**PER47 Peroxidase 47 in Arabidopsis thaliana**

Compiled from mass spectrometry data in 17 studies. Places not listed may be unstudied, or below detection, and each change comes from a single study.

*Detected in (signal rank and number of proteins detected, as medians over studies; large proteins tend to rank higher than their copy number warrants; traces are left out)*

- leaf | #1900 of 4300 (1 study)
- root | #2500 of 6600 (3 studies, 2200 to 3100)
- shoot | #3200 of 6100 (2 studies, 2800 to 3600)
- seedling | #3100 of 5400 (7 studies, 2300 to 4100)

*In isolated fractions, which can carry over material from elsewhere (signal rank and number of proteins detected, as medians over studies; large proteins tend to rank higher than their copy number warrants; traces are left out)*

- leaf, cell wall | #160 of 2300 (1 study)
- leaf apoplast, apoplastic fluid (Arabidopsis thaliana with Albugo laibachii) | #320 of 2000 (1 study)
- leaf apoplast, apoplastic fluid | #310 of 1800 (1 study)
- leaf apoplast, apoplastic fluid (Arabidopsis thaliana with Albugo candida) | #520 of 2000 (1 study)

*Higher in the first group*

- 72 h white light vs 0 h (etiolated) — whole seedlings of Arabidopsis thaliana Col-0 grown 3 days in the dark — 1.7-fold (n=3)
- carbon starvation vs control with carbon, in atg5 knockout — Arabidopsis thaliana plants — quantified only in atg5 carbon starvation (n=4)
- nitrogen starvation vs control with nitrogen, in atg5 knockout — Arabidopsis thaliana plants — 5.6-fold (n=4)
- carbon starvation vs control with carbon, in atg7 knockout — Arabidopsis thaliana plants — quantified only in atg7 carbon starvation (n=4)
- nitrogen starvation vs control with nitrogen, in atg7 knockout — Arabidopsis thaliana plants — 4-fold (n=4)
- nitrogen starvation vs control with nitrogen, in atg8 nine-gene mutant — Arabidopsis thaliana plants — 2.3-fold (n=4)

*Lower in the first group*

- combined high light and chilling stress (72 h) vs control conditions, in Col-0 — rosette leaves of Arabidopsis thaliana Col-0 plants — 2-fold (n=3)
- gnat7 knockout vs wild type — rosette leaves of 7-week-old Arabidopsis thaliana Col-0 plants grown in short days — 2-fold (n=4)
- cold acclimation vs non-acclimated — apoplastic cell wall-associated proteins extracted with CaCl2 from rosettes of Arabidopsis thaliana accession Col-0 — 2.9-fold (n=4)
- cycloheximide (24 h) vs no cycloheximide (24 h), wild type — 15-day-old Arabidopsis thaliana Col-0 seedlings grown on MS agar with 1% sucrose — quantified only in WT 24 h (n=5)